== FAM32A, Protein FAM32A in Homo sapiens [Q9Y421] ==

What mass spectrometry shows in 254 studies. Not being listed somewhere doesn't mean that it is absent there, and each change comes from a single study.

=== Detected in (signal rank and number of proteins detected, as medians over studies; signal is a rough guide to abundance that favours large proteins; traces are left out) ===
* iPSC-derived dopaminergic neurons  rank 1500 of 8800 (1 study)
* ovarian tumor  rank 1500 of 8900 (1 study)
* blastocyst  rank 1300 of 5800 (1 study)
* SK-MEL-147 cells  rank 1900 of 8000 (1 study)
* AMO-1 cells  rank 2000 of 5300 (1 study)
* T cells  rank 2100 of 5400 (1 study)
* hematopoietic stem cells  rank 1700 of 3500 (1 study)
* BLM cells  rank 2500 of 7700 (1 study)
* cancer cell lines  rank 2400 of 6900 (2 studies)
* mobilized peripheral blood CD34+ cells  rank 2600 of 8300 (1 study)
* iPSC-derived midbrain progenitor cells  rank 2400 of 6700 (1 study)
* T-ALL cells  rank 2600 of 7500 (1 study)
* hESC-derived organoids  rank 2500 of 7200 (1 study)
* KM12 cells  rank 2300 of 5500 (2 studies, 1700 to 2900)
* 2-cell embryo  rank 2400 of 6100 (1 study)
* colorectal tumor  rank 3100 of 10000 (1 study)
* BeWo b30 cells  rank 2000 of 4000 (1 study)
* NCI-H1975 cells  rank 2800 of 7900 (1 study)
* OV231 cells  rank 2700 of 7200 (1 study)
* germinal vesicle oocytes  rank 2600 of 6000 (1 study)
* PEO1 cells  rank 2800 of 6300 (1 study)
* UM-UC-3 cells  rank 2500 of 5200 (1 study)
* A375 cells  rank 3000 of 7400 (4 studies, 1700 to 3600)
* HT-29 cells  rank 3100 of 7500 (5 studies, 2200 to 6400)
* prostate cancer cells  rank 2800 of 5800 (2 studies, 900 to 4700)
* Merkel cell carcinoma xenograft tumor (Homo sapiens with Mus musculus)  rank 3800 of 11000 (1 study)
* iPSC-derived neuronal cells  rank 3200 of 7600 (1 study)
* RCC4 cells  rank 2900 of 6300 (1 study)
* MDA-MB-468 cells  rank 3500 of 8800 (2 studies, 2900 to 4100)
* SEM cells  rank 3400 of 8100 (1 study)
* Ramos cells  rank 3100 of 6800 (1 study)
* OV81.2 cells  rank 3200 of 7200 (1 study)
* AML cells  rank 3100 of 6600 (1 study)
* stem cell-derived islets  rank 2600 of 4700 (1 study)
* SW480 cells  rank 3200 of 6900 (5 studies, 2400 to 5700)
* HUVEC  rank 3700 of 8900 (2 studies, 3500 to 3800)
* colon organoids  rank 3400 of 7500 (1 study)
* intermediate monocytes  rank 2500 of 4100 (1 study)
* UT-7 cells  rank 3000 of 5900 (1 study)
* KM12C cells  rank 3300 of 6800 (1 study)
* peripheral blood mononuclear cells  rank 3200 of 6300 (2 studies, 2400 to 4000)
* glioblastoma cells  rank 3400 of 7200 (1 study)
* Flp-In T-REx 293 cells  rank 3700 of 8300 (1 study)
* MM6 cells  rank 3100 of 5900 (1 study)
* DAOY cells  rank 3400 of 7000 (1 study)
* SW620 cells  rank 3300 of 6700 (2 studies, 2800 to 3900)
* GP2d cells  rank 3200 of 6200 (1 study)
* HAP1 cells  rank 3600 of 7600 (5 studies, 3400 to 5000)
* leukemic stem/progenitor cells  rank 3700 of 7800 (1 study)
* EBC-1 cells  rank 3500 of 7100 (1 study)
* Mono-Mac-6 cells  rank 3200 of 6000 (1 study)
* NCI-H2030 cells  rank 3300 of 6200 (1 study)
* MEG-01 cells  rank 3600 of 7400 (1 study)
* MIA PaCa-2 cells  rank 3500 of 6900 (4 studies, 2000 to 5400)
* 1321N1 cells  rank 4400 of 11000 (1 study)
* brain endothelial cells  rank 3900 of 8500 (1 study)
* bone marrow plasma cells  rank 3300 of 5900 (1 study)
* Caco-2 cells  rank 3300 of 5900 (2 studies, 2700 to 3900)
* neural progenitor cells  rank 3700 of 7500 (2 studies, 3000 to 4400)
* T-REx-293 cells  rank 4100 of 8900 (1 study)
* CD4+ T cells  rank 3800 of 7700 (2 studies, 3300 to 4300)
* DLD-1 cells  rank 4100 of 8900 (3 studies, 4000 to 5800)
* cancer-associated fibroblasts  rank 3500 of 6400 (1 study)
* fibroblasts  rank 3700 of 7200 (2 studies, 3200 to 4200)
* SUM159PT cells  rank 3500 of 6400 (1 study)
* A431 cells  rank 3900 of 8000 (2 studies, 3800 to 4100)
* EOL-1 cells  rank 3400 of 5900 (1 study)
* Jurkat cells  rank 3700 of 7000 (6 studies, 1400 to 4700)
* SH-SY5Y cells  rank 4100 of 8400 (7 studies, 2800 to 4800)
* HepG2 cells  rank 4000 of 8000 (6 studies, 2800 to 6300)
* THP-1 cells  rank 3600 of 6200 (6 studies, 3400 to 3900)
* ML-2 cells  rank 3500 of 5800 (1 study)
* U1 cells (Homo sapiens with Human immunodeficiency virus 1)  rank 3600 of 6400 (1 study)
* OCI-Ly1 cells  rank 4100 of 7900 (1 study)
* CD8+ CAR-T cells  rank 3700 of 6400 (1 study)
* kidney endothelial cells  rank 4200 of 8500 (1 study)
* CD34+ hematopoietic stem/progenitor cells  rank 3900 of 7000 (1 study)
* induced neurons  rank 4200 of 8100 (2 studies, 2500 to 5900)
* PLB-985 cells  rank 3600 of 5900 (1 study)
* Flp-In 293 cells  rank 4100 of 7700 (1 study)
* NB4 cells  rank 3600 of 6000 (1 study)
* SK-MEL-2 cells  rank 3800 of 6600 (1 study)
* fibroblasts (Homo sapiens with Human betaherpesvirus 5)  rank 3900 of 6900 (1 study)
* MCF7 and T47D cells  rank 4000 of 7400 (1 study)
* MOLT-4 cells  rank 3700 of 6100 (1 study)
* Caco-2 cells (Homo sapiens with Severe acute respiratory syndrome coronavirus 2)  rank 3300 of 4900 (3 studies, 2900 to 3900)
* TIG-3 cells  rank 3900 of 6700 (1 study)
* MCF-7 cells  rank 4200 of 7800 (11 studies, middle half 3700 to 4900)
* lung endothelial cells  rank 4400 of 8500 (1 study)
* MV4-11 cells  rank 3700 of 6000 (5 studies, 1800 to 5000)
* pleura  rank 3600 of 5500 (1 study)
* trophectoderm-like cells  rank 4500 of 8600 (1 study)
* OCI-AML5 cells  rank 3700 of 5900 (1 study)
* Huh7 cells (Homo sapiens with SARS coronavirus)  rank 3900 of 6500 (1 study)
* iPSC-derived microglia  rank 3900 of 6500 (1 study)
* aortic endothelial cells  rank 4600 of 8600 (1 study)
* MDA-MB-231 cells  rank 4200 of 7300 (6 studies, 2100 to 4800)
* cardiac endothelial cells  rank 4500 of 8400 (1 study)
* U937 cells  rank 3800 of 5800 (5 studies, 2600 to 4400)
* U2OS cells  rank 4400 of 7800 (4 studies, 3100 to 5800)
* naive T cells  rank 3700 of 5400 (1 study)
* peripheral blood AML blasts  rank 3700 of 5500 (1 study)
* PL-21 cells  rank 3800 of 5700 (1 study)
* liver endothelial cells  rank 4600 of 8400 (1 study)
* OCI-AML2 cells  rank 3900 of 6100 (1 study)
* BE(2)-C cells  rank 4300 of 7400 (1 study)
* PC-3 cells  rank 4400 of 7600 (3 studies, 3400 to 5900)
* adrenal gland  rank 4000 of 6300 (1 study)
* Ishikawa cells  rank 4200 of 6800 (1 study)
* osteosarcoma cells  rank 4300 of 7100 (1 study)
* proximal tubular epithelial cells  rank 4000 of 6400 (1 study)
* LS180 cells  rank 5300 of 11000 (1 study)
* Huh7 cells  rank 4600 of 8200 (5 studies, 3000 to 6600)
* LPS141 cells  rank 4100 of 6600 (1 study)
* HCT116 cells  rank 4300 of 7300 (8 studies, middle half 4100 to 5000)
* embryonic stem cells  rank 4600 of 8100 (4 studies, 1900 to 6100)
* H1299 cells  rank 4400 of 7500 (2 studies, 4300 to 4600)
* A549 cells  rank 4600 of 8100 (6 studies, 4200 to 5300)
* RKO cells  rank 4400 of 7400 (1 study)
* NALM-6 cells  rank 4600 of 8100 (1 study)
* OVCAR-3 cells  rank 4800 of 8700 (2 studies, 3500 to 6100)
* HMy2.C1R cells  rank 4500 of 7700 (1 study)
* MM.1S cells  rank 4300 of 7000 (3 studies, 3000 to 4900)
* A2780 cells  rank 4500 of 7600 (2 studies, 4100 to 4900)
* giant cell tumor of bone cells  rank 4300 of 7000 (1 study)
* HEK293 cells  rank 4500 of 7400 (18 studies, middle half 3800 to 5000)
* RS4;11 cells  rank 4000 of 5800 (1 study)
* lymphoma cell lines  rank 5000 of 9100 (1 study)
* SKM-1 cells  rank 4000 of 6000 (1 study)
* SNU-C5 cells  rank 4700 of 8000 (1 study)
* HEK293T cells  rank 4500 of 7300 (12 studies, middle half 3200 to 4900)
* LS1034 cells  rank 4600 of 7900 (1 study)
* 293T cells  rank 4600 of 7600 (1 study)
* K562 cells  rank 4500 of 7500 (11 studies, middle half 3900 to 4700)
* Huh7 cells (Homo sapiens with Severe acute respiratory syndrome coronavirus 2)  rank 4600 of 7600 (1 study)
* SNU-C5 cells (Homo sapiens with Escherichia coli)  rank 5000 of 9100 (1 study)
* KG-1a cells  rank 4100 of 6000 (1 study)
* induced pluripotent stem cells  rank 4700 of 8000 (7 studies, 3500 to 6400)
* breast tumor  rank 4300 of 6700 (1 study)
* PANC-1 cells  rank 4800 of 8200 (2 studies, 4500 to 5100)
* 293T cells (Homo sapiens with Severe acute respiratory syndrome coronavirus 2)  rank 4700 of 7600 (1 study)
* U-87 MG cells  rank 4700 of 7900 (2 studies, 4600 to 4900)
* KYSE-270 cells  rank 4900 of 8300 (1 study)
* mesenchymal stem cells  rank 4600 of 7200 (2 studies, 3900 to 5200)
* LNCaP cells  rank 4800 of 7800 (2 studies, 3400 to 6100)
* BT-549 cells  rank 4600 of 7200 (2 studies, 4300 to 4900)
* A549-ACE2 cells  rank 4300 of 6300 (1 study)
* SK-MEL-28 cells  rank 5600 of 11000 (1 study)
* GSC456 glioblastoma stem cells  rank 4600 of 7000 (1 study)
* HFFF-TERT fibroblasts (Homo sapiens with human cytomegalovirus)  rank 4700 of 7300 (1 study)
* cerebral organoids  rank 4800 of 7700 (2 studies, 4700 to 4900)
* bone marrow mesenchymal stem cells  rank 4700 of 7100 (1 study)
* microglia  rank 4800 of 7200 (1 study)
* neural stem cells  rank 5100 of 8400 (2 studies, 4500 to 5800)
* Calu-3 cells  rank 4800 of 7400 (1 study)
* cultured cancer cells  rank 5200 of 8300 (1 study)
* lung  rank 5700 of 9800 (2 studies, 4500 to 6900)
* NCI-H660 cells  rank 5600 of 9500 (1 study)
* MD55A3 cells  rank 5100 of 7700 (1 study)
* valve interstitial cells  rank 5100 of 7600 (1 study)
* TT cells  rank 5300 of 8100 (1 study)
* GAMG cells  rank 5100 of 7400 (1 study)
* OPM-2 cells  rank 5300 of 8100 (1 study)
* blood outgrowth endothelial cells  rank 5600 of 8300 (1 study)
* JJN-3 cells  rank 5600 of 8400 (1 study)
* PSN1 cells  rank 5800 of 8900 (1 study)
* iPSC-derived cardiomyocytes  rank 6500 of 11000 (1 study)
* HEK293 Flp-In cells  rank 5800 of 8400 (1 study)
* LP-1 cells  rank 5700 of 8100 (1 study)
* ARPE-19 cells  rank 5800 of 8300 (1 study)
* kidney tubular epithelial cells  rank 6100 of 9200 (1 study)
* NCI-H929 cells  rank 5900 of 8500 (1 study)
* embryoid bodies  rank 6300 of 9500 (1 study)
* HT-1080 cells  rank 6100 of 8900 (1 study)

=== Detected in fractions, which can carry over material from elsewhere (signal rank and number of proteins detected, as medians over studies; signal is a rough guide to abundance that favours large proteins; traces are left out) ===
* MDA-MB-231 cells, perchloric acid-soluble fraction  rank 160 of 540 (1 study)
* HL-60 cells, nucleus  rank 540 of 1900 (1 study)
* NGP cells, plasma membrane  rank 940 of 5500 (1 study)

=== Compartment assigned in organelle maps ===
* nucleus  U2OS cells, NCI-H2009 cells, NCI-H727 cells, Flp-In 293 cells, HEK293 cells
* high-density nucleosol, including ribosome  HCC827 cells, MCF7 cells

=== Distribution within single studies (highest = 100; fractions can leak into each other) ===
* haematopoietic and lymphoid cancer cell lines 100, esophagus cancer cell lines 66, stomach cancer cell lines 66, prostate cancer cell lines 63, down to pleura cancer cell lines 39
* HCC1187 cells 100, HCC70 cells 72, LCC2 cells 70, MCF7 cells 69, down to HCC1569 cells 49
* HT-29 cells 100, RKO cells 28, induced pluripotent stem cells 25
* MM6 cells 100, UT-7 cells 98, Mono-Mac-6 cells 88, ML-2 cells 79, down to HL-60 cells 22
* PH5CH hepatocytes 100, HepG2 cells 68, Hep3B cells 67, Huh7 cells 60, down to PLC/PRF/5 cells 26
* SK-MEL-147 cells 100, NCI-H2030 cells 82, BLM cells 66, SK-MEL-2 cells 63, down to K562 cells 30
* PH5CH cells 100, PH5CH-LTm cells 99, PH5CM-LTb1 cells 84, HepG2 cells 69, down to PLC/PRF/5 cells 26
* MOLM-16 cells 100, NOMO-1 cells 55, K562 cells 21

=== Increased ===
* embryoid bodies vs iPSCs, in embryoid bodies differentiated from human hi12 iPSCs vs human hi12 induced pluripotent stem cells: 1.5-fold (n=3)
* invasive carcinoma vs FOXJ1-negative epithelium, in laser-microdissected epithelial cells from human fallopian tube lesions and high-grade serous carcinoma: 1.8-fold (n=6)
* chronic heat stress 39 °C for 1 day vs 37 °C, wild type, in human HEK293T cells: 1.7-fold (n=3)
* MG132 vs DMSO in complete medium, in human HEK293T cells: 2.3-fold (n=4)
* MG132 vs DMSO in cysteine-free medium, in human HEK293T cells: 2.1-fold (n=4)
* MG132 (from 2 h after infection) vs no MG132, in vaccinia virus infection at 12 h, in human HFFF-TERT fibroblasts: 4.2-fold (n=3)
* elesclomol with CuCl2 vs vehicle (DMSO), in human HT-1080 fibrosarcoma cells: 1.7-fold (n=3)
* 25 µM mitragynine (24 h) vs DMSO vehicle, in human HT-29 colorectal adenocarcinoma cells: 1.6-fold (n=5)
* 50 µM mitragynine (24 h) vs DMSO vehicle, in human HT-29 colorectal adenocarcinoma cells: 1.8-fold (n=5)
* 8 uM Bortezomib (4 h) vs untreated, senescent cells, in human IMR90 lung fibroblasts: 1.6-fold (n=4)
* chronic BRAF-inhibitor resistant vs parental, both DMSO-treated, in human K029A melanoma cells: 1.4-fold (n=3)
* hydroxychloroquine vs water control, in human MIA PaCa-2 pancreatic cancer cells: quantified only in HCQ (n=3)
* olaparib plus abiraterone vs olaparib alone (24 h), in patient-derived organoids from metastatic prostate cancer (line B110L): 1.7-fold (n=2)
* 12 h after enzymatic dissociation vs undissociated monolayer, in human induced pluripotent stem cell-derived retinal pigment epithelium monolayers: 1.8-fold (n=3)
* TBXT-inhibiting DARPin D4 vs control DARPin E3_5, both with non-targeting sgRNA, in human UM-Chor1 chordoma cells expressing Cas9: 2.6-fold (n=3)

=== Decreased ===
* SARS-CoV-2 infection (24 h) vs uninfected, in human A549-ACE2 cells: 1.4-fold (n=2)
* EBV infection (4 days) vs uninfected, in primary B cells isolated from human peripheral blood and cultured: 1.9-fold (n=3)
* EBV infection (7 days) vs uninfected, in primary B cells isolated from human peripheral blood and cultured: 2.1-fold (n=3)
* EBV infection (14 days) vs uninfected, in primary B cells isolated from human peripheral blood and cultured: 2.5-fold (n=3)
* EBV infection (28 days) vs uninfected, in primary B cells isolated from human peripheral blood and cultured: 2.9-fold (n=3)
* prototypic OROV BeAn infection vs mock, in brain organoids derived from human induced pluripotent stem cells: quantified only in Mock (n=3)
* novel reassortant OROV infection vs mock, in brain organoids derived from human induced pluripotent stem cells: quantified only in Mock (n=3)
* YRDC knockdown vs control knockdown, both in high threonine medium, in human GSC456 glioblastoma stem cells: 1.3-fold (n=4)
* BI03058451 (1 µM, 24 h) vs DMSO, in human HEK293 cells: 3.1-fold (n=3)
* cycloheximide (100 µg/ml, 24 h) vs DMSO, in human HEK293 cells: 3.1-fold (n=3)
* CC-885 (1 µM, 24 h) vs DMSO, in human HEK293 cells: 3-fold (n=3)
* doxycycline-induced SPG7 E409Q vs uninduced (DMSO), in human HEK cells with inducible His-tagged SPG7: 1.9-fold (n=5)
* MARCHF6 knockout vs non-targeting control, in human HEK293T cells: 1.4-fold (n=3)
* vaccinia virus 12 h vs 18 h mock, in human HFFF-TERT fibroblasts: 1.4-fold (n=3)
* vaccinia virus 18 h vs 18 h mock, in human HFFF-TERT fibroblasts: 1.6-fold (n=3)
* PHD2 and GSTP1 double knockout vs control, in human HT29 colorectal cancer cells: 1.8-fold (n=3)
* replicative senescent vs proliferative, both ATP-supplemented, in NP-40-soluble fraction of human IMR90 lung fibroblasts: 1.8-fold (n=4)
* serum starvation (0.01% FBS, 1 day) vs complete medium, in proliferative early-passage human IMR90 lung fibroblasts: 1.6-fold (n=3)
* induced hepatocytes vs iPSCs, both control, in induced hepatocytes differentiated from human iPSCs in culture vs human induced pluripotent stem cells: quantified only in iPSC control (n=5)
* ATG12 knockout vs wild type, in human H9 embryonic stem cell-derived induced neurons at day 20 of differentiation: 1.4-fold (n=4)
* day 7 of neuronal induction vs undifferentiated iPSCs, in human iPSC-derived cells carrying doxycycline-inducible NGN2, cultured feeder-free: 1.8-fold (n=3)
* day 14 of neuronal induction vs undifferentiated iPSCs, in human iPSC-derived cells carrying doxycycline-inducible NGN2, cultured feeder-free: 2.1-fold (n=3)
* day 60 vs day 5 of maturation, cTnC D65A mutant, in human iPSC-derived cardiomyocytes: quantified only in D65A day 5 (n=3)
* day 13 of differentiation vs day 0 iPSCs, in human Ff-I01 iPSCs differentiated into hepatocyte-like cells in 2D culture: 1.4-fold (n=3)
* day 21 of differentiation vs day 0 iPSCs, in human Ff-I01 iPSCs differentiated into hepatocyte-like cells in 2D culture: 1.6-fold (n=3)
* MALAT1 knockdown vs negative control, in human LM3 hepatocellular carcinoma cells: quantified only in control (n=3)
* compound T (48 h) vs DMSO, in human LNCaP cells: quantified only in LNCaP DMSO (n=3)
* STARD7 shRNA knockdown vs control shRNA, in human MCF7 breast cancer cells: 1.7-fold (n=3)
* CD44 siRNA knockdown vs control, in human MDA-MB-231 breast cancer cells: 1.6-fold (n=3)
* palbociclib (7 days) vs DMSO, in serum-containing medium, in human MDA-MB-231 breast cancer cells: 2.7-fold (n=2)
* palbociclib (7 days) vs DMSO, serum-free medium for the last 24 h, in human MDA-MB-231 breast cancer cells: 2.2-fold (n=3)
* 100 nM crenolanib vs DMSO control, in human MOLM-14 acute myeloid leukemia cells: 1.4-fold (n=3)
* compound T (48 h) vs DMSO, in human NCI-H660 cells: 2.6-fold (n=3)
* PRLX-93936 (500 nM, 10 h) vs DMSO, in human PANC-1 pancreatic cancer cells: 1.5-fold (n=3)
* compound T (48 h) vs DMSO, in human PC3 cells: 2.3-fold (n=3)
* day 3 vs day 0 of neuronal induction, 2D culture, in human ReNcell neural stem cells differentiated into neurons: 2-fold (n=2)
* day 8 vs day 0 of neuronal induction, 2D culture, in human ReNcell neural stem cells differentiated into neurons: 2.3-fold (n=2)
* day 18 vs day 0 of neuronal induction, 2D culture, in human ReNcell neural stem cells differentiated into neurons: 2.9-fold (n=2)
* day 8 vs day 0 of neuronal induction, 3D culture, in human ReNcell neural stem cells differentiated into neurons: 1.6-fold (n=2)
* day 18 vs day 0 of neuronal induction, 3D culture, in human ReNcell neural stem cells differentiated into neurons: 3.5-fold (n=2)
* heterozygous USP7 knockout vs wild type, differentiated, in human SH-SY5Y neuroblastoma cells: 3.9-fold (n=3)
* differentiation for 10 days vs undifferentiated, wild type, in human SH-SY5Y neuroblastoma cells: 2.2-fold (n=3)
* prostratin vs untreated, in human U1 promonocytic cells latently infected with HIV-1: 1.4-fold (n=3)
* DON vs untreated, in human U1 promonocytic cells latently infected with HIV-1: 1.7-fold (n=3)
* DON plus prostratin vs untreated, in human U1 promonocytic cells latently infected with HIV-1: 1.6-fold (n=3)
* DON vs untreated, in human U937 promonocytic cells: 1.5-fold (n=3)
* DON plus prostratin vs untreated, in human U937 promonocytic cells: 1.6-fold (n=3)

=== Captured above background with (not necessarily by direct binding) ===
* full-length RNPS1-TurboID vs NLS-TurboID control, in streptavidin pull-downs of biotinylated proteins from human HEK293 Flp-In T-REx cells expressing FLAG-TurboID constructs: quantified only in RNPS1 full-length (n=4)
* organic solvent extraction of cross-linked nucleic acid-protein complexes vs total cell lysate, in human 293T cells: 6-fold (n=3)
* 3xFLAG-RRP1B pull-down vs empty FLAG vector, with non-targeting siRNA, in anti-FLAG pull-downs from human HEK293T cells: quantified only in RRP1B siCTRL (n=3)
* EMC1-myc (Bpa variants) pull-down vs empty vector control, in anti-myc pull-downs from human HEK293T cells: 3.2-fold (n=4)
* GFP-WDFY2 pull-down vs GFP alone, in GFP-Trap pull-downs from human hTERT-RPE1 cells stably expressing GFP-WDFY2 vs GFP-Trap pull-downs from human hTERT-RPE1 cells stably expressing GFP: 3.9-fold (n=3)

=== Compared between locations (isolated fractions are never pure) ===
* blood outgrowth endothelial cells vs umbilical vein endothelial cells, both untreated, in Homo sapiens: 3.2-fold lower (n=3)
* nucleus vs cytosol, resting cells, in Homo sapiens CD4+ T cells: 2.3-fold higher (n=3)
* HLE cells vs PH5CH hepatocytes, in Homo sapiens: 2.1-fold lower (n=3)
* HT-29 cells vs iPSCs, in Homo sapiens: 4.1-fold higher (n=3)
* nucleus vs cytosol, in human neural stem cells: 2.1-fold higher (n=4)